== Arg-Glu ==

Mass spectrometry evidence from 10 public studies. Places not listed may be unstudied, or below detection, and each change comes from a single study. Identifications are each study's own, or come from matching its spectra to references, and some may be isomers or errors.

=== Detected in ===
small intestine contents (Mus musculus) [2 studies]
liver (Mus musculus) [2 studies]
intestinal lumen (Homo sapiens) [1 study]
stool (Homo sapiens) [1 study]
urine (Homo sapiens) [1 study]
A549 cells (Homo sapiens) [1 study]
IMR-90 cells (Homo sapiens) [1 study]
cecal contents (Mus musculus) [1 study]
cecal contents (Mus musculus with Eggerthella lenta) [1 study]
large intestine contents (Mus musculus) [1 study]
large intestine contents (Mus musculus with Eggerthella lenta) [1 study]
small intestine contents (Mus musculus with Eggerthella lenta) [1 study]

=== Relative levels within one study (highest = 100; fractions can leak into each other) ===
Mus musculus: midbrain 100, hippocampus 85, olfactory bulb 66, cerebral cortex 50, down to hypothalamus 2

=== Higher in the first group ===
human A549 lung cancer cells with doxycycline-inducible NRF2 shRNA and shRNA-resistant full-length NRF2 | doxycycline (endogenous NRF2 knockdown, full-length NRF2 rescue) vs no doxycycline | 1.5-fold (n=4)

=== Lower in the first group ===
human feces | colorectal cancer vs healthy controls | 2.9-fold (n=30)